Title: CCL3 (C-C motif chemokine 3) in Homo sapiens

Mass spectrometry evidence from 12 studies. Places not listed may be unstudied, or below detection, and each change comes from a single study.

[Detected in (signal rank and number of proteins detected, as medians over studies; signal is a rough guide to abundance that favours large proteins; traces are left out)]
- SeAx cells  #650 of 3500 (1 study)
- LP-1 cells  #1900 of 8100 (1 study)
- MM.1S cells  #1900 of 5400 (3 studies, 370 to 3600)
- OPM-2 cells  #3400 of 8100 (1 study)
- iPSC-derived macrophages  #2800 of 5300 (1 study)
- T cells  #3000 of 5300 (2 studies, 2500 to 3500)
- lymphoma cell lines  #4000 of 9100 (1 study)
- THP-1 macrophages  #3300 of 4800 (1 study)

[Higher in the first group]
- human iPSC-derived macrophages (KOLF2 line) differentiated in culture | LPS (6 h) vs unstimulated | 13x (n=3)
- human iPSC-derived macrophages (KOLF2 line) differentiated in culture | LPS (24 h) vs unstimulated | 5.5x (n=3)
- IL-2 expanded human MAIT cells isolated from blood and cultured | stimulation (anti-CD3/CD28, IL-12, IL-18, 18 h) vs IL-2 only | 10x (n=4)
- human monocyte-derived dendritic cells differentiated in culture from blood monocytes | LPS (1 h) vs untreated | 6x (n=5)
- human monocyte-derived dendritic cells differentiated in culture from blood monocytes | LPS (4 h) vs untreated | 8.1x (n=5)

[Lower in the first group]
- human MM1.S multiple myeloma cells | dexamethasone vs solvent control | 1.7x (n=4)
- human MM1.S multiple myeloma cells | dexamethasone plus spironolactone 10 µM vs solvent control | 2.2x (n=4)